**KO, Ent-kaurene oxidase, chloroplastic, Arabidopsis thaliana [Q93ZB2]**

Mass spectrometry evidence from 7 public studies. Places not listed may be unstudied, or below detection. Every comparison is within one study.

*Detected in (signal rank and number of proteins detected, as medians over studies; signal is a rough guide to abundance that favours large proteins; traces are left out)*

- seed | rank 800 of 4400 (2 studies, 660 to 930)
- dry seed | rank 830 of 2800 (1 study)
- whole plant | rank 6800 of 10000 (1 study)

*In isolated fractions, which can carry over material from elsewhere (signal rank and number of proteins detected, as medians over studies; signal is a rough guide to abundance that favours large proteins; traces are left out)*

- seed, monosomes | rank 850 of 6300 (1 study)
- seed, polysomes | rank 850 of 5300 (1 study)

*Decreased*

- ciaf1-1 mutant vs wild type Col-0 — leaves of mature rosette of Arabidopsis thaliana — 1.3-fold (n=2)

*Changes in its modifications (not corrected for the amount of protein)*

- K344 ubiquitination (K-ε-GG) (Q93ZB2): dexamethasone (10 µM, 6 h, VND7 induction) vs mock, in VND7-VP16-GR line — 10-day-old Arabidopsis thaliana seedlings — 13-fold higher (n=4)